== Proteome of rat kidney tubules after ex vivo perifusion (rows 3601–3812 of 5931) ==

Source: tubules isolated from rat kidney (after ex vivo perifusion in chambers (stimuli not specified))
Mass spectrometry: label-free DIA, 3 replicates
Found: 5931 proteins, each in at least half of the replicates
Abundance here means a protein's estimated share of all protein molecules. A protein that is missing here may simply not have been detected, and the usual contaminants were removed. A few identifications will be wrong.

Gene name	Share (ppm)	Detected in
Ncbp1	4.4	3/3
Aldh1a3	4.4	3/3
Pm20d2	4.4	3/3
Tbcel	4.4	3/3
Mios	4.4	3/3
Wdr37	4.4	3/3
Ppp4r3a	4.4	3/3
Rab28	4.4	3/3
Cdc73	4.3	3/3
Dock8	4.3	3/3
Hpn	4.3	3/3
Rab3gap1	4.3	3/3
Zmat2	4.3	3/3
Fbn2	4.3	3/3
Rprd1a	4.3	3/3
Cdk9	4.3	3/3
Ppm1f	4.3	3/3
Mcl1	4.3	3/3
Mt2	4.3	3/3
Tsnax	4.3	3/3
Bcl2	4.3	2/3
Gbp2	4.3	3/3
Efnb2	4.3	2/3
Adgrg1	4.3	3/3
Fmnl3	4.3	3/3
Eif4g3	4.3	3/3
Kif2a	4.3	3/3
Igsf11	4.3	3/3
Mgat5	4.3	3/3
Myo1f	4.3	3/3
Bin1	4.3	3/3
Man2c1	4.3	3/3
Aifm2	4.2	3/3
Rbm15	4.2	3/3
Becn1	4.2	3/3
Rbsn	4.2	3/3
Plod3	4.2	3/3
Commd3	4.2	3/3
Angel2	4.2	3/3
Cnnm2	4.2	3/3
Cmc2	4.2	3/3
Wls	4.2	3/3
Ddx3x	4.2	3/3
Ppip5k2	4.2	3/3
Clu	4.2	3/3
Klc2	4.2	3/3
Usp10	4.2	3/3
Piezo1	4.2	3/3
Tysnd1	4.2	3/3
Dock7	4.2	3/3
Dcn	4.2	3/3
Etv6	4.2	3/3
Fndc3b	4.2	3/3
Cdk18	4.2	3/3
Sumf2	4.1	3/3
Casp3	4.1	3/3
Pdcl3	4.1	3/3
Ate1	4.1	3/3
Sfr1	4.1	3/3
Cuta	4.1	2/3
Mapk12	4.1	3/3
Cpne1	4.1	3/3
Pom121	4.1	3/3
Mtss1	4.1	3/3
Myg1	4.1	3/3
Timp3	4.1	2/3
Polb	4.1	3/3
Cnot1	4.1	3/3
Rbx1	4.1	3/3
Chkb	4.1	3/3
Borcs7	4.1	2/3
Pign	4.1	3/3
Pfas	4.1	3/3
Unc45a	4.1	3/3
St6gal1	4.1	3/3
Nat1	4.1	3/3
Elac2	4.1	3/3
Ergic2	4.1	3/3
Ppat	4	3/3
Ccdc43	4	3/3
Pds5a	4	3/3
Tbl1x	4	3/3
Ndufa4l2	4	2/3
Paip1	4	3/3
Aldh18a1	4	3/3
Clrn3	4	3/3
Tek	4	3/3
Sec16a	4	3/3
Amph	4	2/3
Sp3	4	3/3
AABR07009572.1	4	3/3
Chuk	4	3/3
Ap1m2	4	3/3
Elovl7	4	3/3
Myo19	4	3/3
Nup214	4	3/3
Mug1	4	3/3
Sphk1	4	3/3
Itsn2	4	3/3
Akap12	4	3/3
Gcc2	4	3/3
Ube4a	4	3/3
Atp7a	4	3/3
Ei24	4	2/3
Brd4	4	3/3
Ralgapb	4	3/3
Lrrc1	4	3/3
Tspan15	4	3/3
Wdr11	3.9	3/3
Cog5	3.9	3/3
Slc5a9	3.9	3/3
Tfcp2	3.9	3/3
Nup107	3.9	3/3
Pir	3.9	3/3
Prr15l	3.9	3/3
Stat6	3.9	3/3
Dtna	3.9	3/3
Mtmr6	3.9	3/3
Tnks1bp1	3.9	3/3
Alkbh7	3.9	3/3
Clasp2	3.9	3/3
Slc38a7	3.9	3/3
Selenom	3.9	3/3
Tram1	3.9	2/3
Exoc6b	3.9	3/3
Nup58	3.9	3/3
Unc119	3.9	3/3
Tor1b	3.9	3/3
Ifi47	3.9	3/3
Cyth3	3.9	3/3
Sh3gl1	3.9	3/3
Pkn1	3.8	3/3
Guf1	3.8	3/3
Man1a1	3.8	3/3
Tgfb1i1	3.8	3/3
Cad	3.8	3/3
Ephb2	3.8	3/3
Pex13	3.8	3/3
Zc2hc1a	3.8	3/3
Depdc7	3.8	3/3
Wbp11	3.8	3/3
Atp6v0d2	3.8	3/3
Mon2	3.8	3/3
Hsdl1	3.8	3/3
Cdk5rap1	3.8	3/3
Dach1	3.8	2/3
Bzw2	3.8	3/3
Psmb10	3.8	3/3
Luc7l3	3.7	3/3
Gstm4	3.7	3/3
Atxn10	3.7	3/3
Inpp5b	3.7	3/3
Ogn	3.7	3/3
Ebna1bp2	3.7	3/3
Thoc1	3.7	3/3
Gstm7	3.7	3/3
Rab3gap2	3.7	3/3
Tmem143	3.7	3/3
Hook1	3.7	3/3
Rasa2	3.7	3/3
Itpr3	3.7	3/3
Rell1	3.7	2/3
Ralgdsl1	3.7	3/3
Adgrf5	3.7	3/3
Ncoa7	3.7	3/3
Ampd2	3.7	3/3
H1f10	3.7	2/3
Plg	3.7	3/3
Nkiras2	3.7	2/3
Frmd8	3.7	3/3
Klhl22	3.7	3/3
Eif2b5	3.7	3/3
Pla2g6	3.7	3/3
Sipa1l1	3.7	3/3
Ccdc50	3.7	3/3
Sec24b	3.7	3/3
Jpt1	3.7	3/3
Ppfibp2	3.7	3/3
Raph1	3.7	3/3
Camsap3	3.7	3/3
Hcfc2	3.6	3/3
Tcn2	3.6	3/3
Zw10	3.6	3/3
Cdk11b	3.6	3/3
Pfkfb2	3.6	3/3
Nectin3	3.6	3/3
Kcna10	3.6	3/3
Spin1	3.6	3/3
C9h2orf88	3.6	3/3
Stx5	3.6	2/3
Ndel1	3.6	3/3
Vma21	3.6	3/3
Gfpt1	3.6	3/3
Smarcd2	3.6	3/3
Amfr	3.6	3/3
Postn	3.6	3/3
Trip12	3.6	3/3
Smpd4	3.6	3/3
Ado	3.6	3/3
Smap1	3.6	3/3
Nup43	3.6	3/3
Vps33b	3.6	3/3
Pank1	3.5	3/3
Slc15a4	3.5	2/3
Diaph2	3.5	3/3
Pkp3	3.5	3/3
Slc2a1	3.5	3/3
Ldah	3.5	3/3
Ankmy2	3.5	3/3
Prrc2c	3.5	3/3
Nob1	3.5	3/3
Arhgap35	3.5	3/3